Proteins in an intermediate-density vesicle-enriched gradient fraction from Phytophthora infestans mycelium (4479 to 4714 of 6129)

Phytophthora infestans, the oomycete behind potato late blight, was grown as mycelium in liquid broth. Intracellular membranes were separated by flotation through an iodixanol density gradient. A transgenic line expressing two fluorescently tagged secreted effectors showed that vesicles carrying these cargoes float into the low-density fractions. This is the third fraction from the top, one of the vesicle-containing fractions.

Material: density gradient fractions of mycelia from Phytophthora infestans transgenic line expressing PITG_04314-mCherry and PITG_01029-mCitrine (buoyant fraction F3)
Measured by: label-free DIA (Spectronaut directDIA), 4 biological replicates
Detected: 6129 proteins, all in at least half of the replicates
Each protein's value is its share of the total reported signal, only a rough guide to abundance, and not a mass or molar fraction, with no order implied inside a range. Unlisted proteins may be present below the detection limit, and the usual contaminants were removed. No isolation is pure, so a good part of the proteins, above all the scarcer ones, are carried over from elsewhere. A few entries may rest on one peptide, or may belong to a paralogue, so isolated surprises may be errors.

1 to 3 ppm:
PITG_00051, DNA-directed RNA polymerase III subunit RPC6, putative
PITG_00134, COP9 signalosome complex subunit 3, putative
PITG_00180, conserved hypothetical protein
PITG_00182, conserved hypothetical protein
PITG_00228, Amino Acid-Polyamine-Organocation (APC) Family
PITG_00329, Major Facilitator Superfamily (MFS)
PITG_00524, conserved hypothetical protein
PITG_00550, conserved hypothetical protein
PITG_00556, conserved hypothetical protein
PITG_00649, conserved hypothetical protein
PITG_00658, conserved hypothetical protein
PITG_00750, Zinc (Zn2)-Iron (Fe2) Permease (ZIP) Family
PITG_00966, condensin-2 complex subunit D3, putative
PITG_00982, conserved hypothetical protein
PITG_01154, gamma-tubulin complex component, putative
PITG_01183, conserved hypothetical protein
PITG_01243, conserved hypothetical protein
PITG_01262, protein kinase, putative
PITG_01266, glycoside hydrolase, putative
PITG_01367, palmitoyltransferase, putative
PITG_01437, mediator of RNA polymerase II transcription subunit, putative
PITG_01640, conserved hypothetical protein
PITG_01710, conserved hypothetical protein
PITG_01718, cryptochrome, putative
PITG_01751, conserved hypothetical protein
PITG_01759, conserved hypothetical protein
PITG_01930, conserved hypothetical protein
PITG_02138, conserved hypothetical protein
PITG_02329, peptide-N(4)-(N-acetyl-beta- glucosaminyl)asparagine amidase, putative
PITG_02338, conserved hypothetical protein
PITG_02409, Folate-Biopterin Transporter (FBT) Family
PITG_02516, conserved hypothetical protein
PITG_02559, conserved hypothetical protein
PITG_02592, conserved hypothetical protein
PITG_02716, conserved hypothetical protein
PITG_02789, E3 ubiquitin ligase, putative
PITG_02806, conserved hypothetical protein
PITG_02910, conserved hypothetical protein
PITG_02911, conserved hypothetical protein
PITG_02977, conserved hypothetical protein
PITG_03159, conserved hypothetical protein
PITG_03302, conserved hypothetical protein
PITG_03311, regulator of chromosome condensation (RCC1)-like protein
PITG_03370, conserved hypothetical protein
PITG_03399, histidyl-tRNA synthetase, putative
PITG_03559, conserved hypothetical protein
PITG_03573, conserved hypothetical protein
PITG_03610, conserved hypothetical protein
PITG_03678, kynurenine-oxoglutarate transaminase, putative
PITG_04339, secreted RxLR effector peptide protein, putative
PITG_04372, conserved hypothetical protein
PITG_04419, conserved hypothetical protein
PITG_04481, conserved hypothetical protein
PITG_04497, conserved hypothetical protein
PITG_04527, DNA replication licensing factor mcm4, putative
PITG_04633, sulfatase-like protein
PITG_04641, conserved hypothetical protein
PITG_04665, ribose-5-phosphate isomerase
PITG_04668, polysaccharide lyase, putative
PITG_04717, conserved hypothetical protein
PITG_04908, conserved hypothetical protein
PITG_04992, arginyl-tRNA synthetase, putative
PITG_05218, ATP-binding Cassette (ABC) Superfamily
PITG_05239, conserved hypothetical protein
PITG_05293, conserved hypothetical protein
PITG_05311, kinetochore protein NUF2-like protein
PITG_05357, conserved hypothetical protein
PITG_05379, conserved hypothetical protein
PITG_05433, STIP-like protein
PITG_05440, protease inhibitor Epi6
PITG_05559, conserved hypothetical protein
PITG_05590, conserved hypothetical protein
PITG_05593, conserved hypothetical protein
PITG_05599, conserved hypothetical protein
PITG_05748, conserved hypothetical protein
PITG_05851, pterin-4-alpha-carbinolamine dehydratase
PITG_06000, ATP-binding Cassette (ABC) Superfamily
PITG_06199, Cullin family protein, putative
PITG_06304, conserved hypothetical protein
PITG_06367, conserved hypothetical protein
PITG_06425, conserved hypothetical protein
PITG_06589, conserved hypothetical protein
PITG_06631, conserved hypothetical protein
PITG_06677, conserved hypothetical protein
PITG_06755, acyl-CoA dehydrogenase/oxidase
PITG_06841, conserved hypothetical protein
PITG_06863, ATP-binding Cassette (ABC) Superfamily
PITG_07176, conserved hypothetical protein
PITG_07238, conserved hypothetical protein
PITG_07355, cleavage induced hypothetical protein
PITG_07884, XTP3-transactivated gene A protein
PITG_07890, conserved hypothetical protein
PITG_07894, sulfatase-like protein
PITG_08070, Crinkler (CRN) family protein
PITG_08160, conserved hypothetical protein
PITG_08178, conserved hypothetical protein
PITG_08185, conserved hypothetical protein
PITG_08388, conserved hypothetical protein
PITG_08489, conserved hypothetical protein
PITG_08543, conserved hypothetical protein
PITG_08590, carbohydrate esterase, putative
PITG_08597, conserved hypothetical protein
PITG_08602, conserved hypothetical protein
PITG_08677, inositol 2-dehydrogenase, putative
PITG_08754, conserved hypothetical protein
PITG_08762, conserved hypothetical protein
PITG_08769, demethylmenaquinone methyltransferase, putative
PITG_08785, conserved hypothetical protein
PITG_09169, protease inhibitor EpiC1
PITG_09244, conserved hypothetical protein
PITG_09324, crinkler (CRN) family protein
PITG_09362, conserved hypothetical protein
PITG_09378, conserved hypothetical protein
PITG_09401, pre-mRNA-splicing factor ini1
PITG_09426, conserved hypothetical protein
PITG_09483, conserved hypothetical protein
PITG_09555, ubiquitin-ribosomal fusion protein, putative
PITG_09583, conserved hypothetical protein
PITG_09671, receptor-type tyrosine-protein phosphatase, putative
PITG_09784, conserved hypothetical protein
PITG_09840, conserved hypothetical protein
PITG_10007, diaminopimelate decarboxylase, putative
PITG_10139, alkaline phytoceramidase (aPHC), putative
PITG_10154, conserved hypothetical protein
PITG_10282, pre-mRNA branch site protein p14, putative
PITG_10289, DNA-dependent RNA polymerase, putative
PITG_10298, conserved hypothetical protein
PITG_10410, SCP-like extracellular protein
PITG_10471, conserved hypothetical protein
PITG_10594, conserved hypothetical protein
PITG_10735, conserved hypothetical protein
PITG_10871, U1 small nuclear ribonucleoprotein C, putative
PITG_10954, conserved hypothetical protein
PITG_10986, nuclear transcription factor Y subunit, putative
PITG_11035, transmembrane protein, putative
PITG_11057, conserved hypothetical protein
PITG_11183, conserved hypothetical protein
PITG_11189, phosphoenolpyruvate carboxykinase
PITG_11221, conserved hypothetical protein
PITG_11250, conserved hypothetical protein
PITG_11463, carbohydrate-binding protein, putative
PITG_11467, conserved hypothetical protein
PITG_11471, Amino Acid-Polyamine-Organocation (APC) Family
PITG_11497, transcriptional regulator ATRX
PITG_11521, Zinc (Zn2)-Iron (Fe2) Permease (ZIP) Family
PITG_11573, serine protease family S33, putative
PITG_11752, protein phosphatase 1L-like protein
PITG_11773, protein phosphatase 2C, putative
PITG_11795, ATP-dependent RNA helicase SUPV3L1, putative
PITG_11912, DNA replication licensing factor MCM7
PITG_12027, Crinkler (CRN) family protein
PITG_12149, conserved hypothetical protein
PITG_12183, double stranded RNA binding, putative
PITG_12349, conserved hypothetical protein
PITG_12356, conserved hypothetical protein
PITG_12465, adenylate kinase, putative
PITG_12469, conserved hypothetical protein
PITG_12471, S-adenosyl-L-methionine-dependent methyltransferase mraW-like protein
PITG_12500, conserved hypothetical protein
PITG_12515, conserved hypothetical protein
PITG_12662, conserved hypothetical protein
PITG_12794, conserved hypothetical protein
PITG_12813, phytanoyl-CoA dioxygenase domain-containing protein, putative
PITG_12853, conserved hypothetical protein
PITG_12876, RNA-binding protein, putative
PITG_12983, synaptic vesicle glycoprotein, putative
PITG_12996, conserved hypothetical protein
PITG_13329, conserved hypothetical protein
PITG_13493, conserved hypothetical protein
PITG_13599, conserved hypothetical protein
PITG_13785, conserved hypothetical protein
PITG_13819, conserved hypothetical protein
PITG_13846, WD repeat protein 39
PITG_13855, phosphatidic acid phosphatase
PITG_13910, conserved hypothetical protein
PITG_14109, conserved hypothetical protein
PITG_14137, histone-lysine N-methyltransferase, putative
PITG_14189, conserved hypothetical protein
PITG_14216, methylthioribose-1-phosphate isomerase, putative
PITG_14221, conserved hypothetical protein
PITG_14255, hypothetical protein
PITG_14393, calcium/calmodulin-dependent protein kinase, putative
PITG_14430, conserved hypothetical protein
PITG_14440, conserved hypothetical protein
PITG_14478, NmrA-like family protein, putative
PITG_14565, conserved hypothetical protein
PITG_14889, histone arginine demethylase, putative
PITG_14989, conserved hypothetical protein
PITG_15123, secreted RxLR effector peptide protein, putative
PITG_15496, acyl-CoA synthetase, putative
PITG_15806, conserved hypothetical protein
PITG_15870, conserved hypothetical protein
PITG_16013, conserved hypothetical protein
PITG_16038, conserved hypothetical protein
PITG_16121, conserved hypothetical protein
PITG_16205, conserved hypothetical protein
PITG_16322, conserved hypothetical protein
PITG_16338, conserved hypothetical protein
PITG_16429, conserved hypothetical protein
PITG_16487, cell 5A endo-1,4-betaglucanase, putative
PITG_16506, conserved hypothetical protein
PITG_17041, cardiolipin synthetase, putative
PITG_17075, conserved hypothetical protein
PITG_17110, conserved hypothetical protein
PITG_17701, conserved hypothetical protein
PITG_17893, conserved hypothetical protein
PITG_17998, 3-hydroxyisobutyrate dehydrogenase, putative
PITG_18028, conserved hypothetical protein
PITG_18070, phospholipase, putative
PITG_18102, conserved hypothetical protein
PITG_18113, DNA-directed RNA polymerase II 36 kDa polypeptide A
PITG_18170, 12-oxophytodienoate reductase, putative
PITG_18245, conserved hypothetical protein
PITG_18332, glycoside hydrolase, putative
PITG_18355, conserved hypothetical protein
PITG_18376, conserved hypothetical protein
PITG_18380, conserved hypothetical protein
PITG_19095, conserved hypothetical protein
PITG_19099, elongator complex protein, putative
PITG_19167, conserved hypothetical protein
PITG_19212, tubulin/FtsZ family protein, putative
PITG_19357, Chloride Channel (ClC) Family
PITG_19466, conserved hypothetical protein
PITG_19471, conserved hypothetical protein
PITG_19589, Crinkler (CRN) family protein
PITG_19693, conserved hypothetical protein
PITG_19774, mannose-6-phosphate isomerase, putative
PITG_20272, methylenetetrahydrofolate reductase, putative
PITG_20317, GTP-dependent nucleic acid-binding protein engD, putative
PITG_20400, conserved hypothetical protein
PITG_21012, conserved hypothetical protein
PITG_21178, conserved hypothetical protein
PITG_21643, vacuolar protein sorting-associated protein 29
PITG_22600, conserved hypothetical protein
PITG_23063, Crinkler (CRN) family protein
PITG_23158, isocitrate dehydrogenase, putative